# Flagellar radial spoke protein 1 (RSP1), Chlamydomonas reinhardtii

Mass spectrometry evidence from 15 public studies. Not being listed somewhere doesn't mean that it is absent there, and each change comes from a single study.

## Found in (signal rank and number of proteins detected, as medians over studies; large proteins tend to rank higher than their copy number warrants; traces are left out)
- cultured cells  #1400 of 3000 (11 studies, middle half 1300 to 1600)

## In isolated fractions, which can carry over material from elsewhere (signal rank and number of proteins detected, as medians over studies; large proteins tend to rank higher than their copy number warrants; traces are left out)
- cilia  #28 of 1000 (2 studies, 20 to 37)
- cultured cells, cilia  #50 of 820 (1 study)
- flagella, membrane and matrix  #140 of 560 (1 study)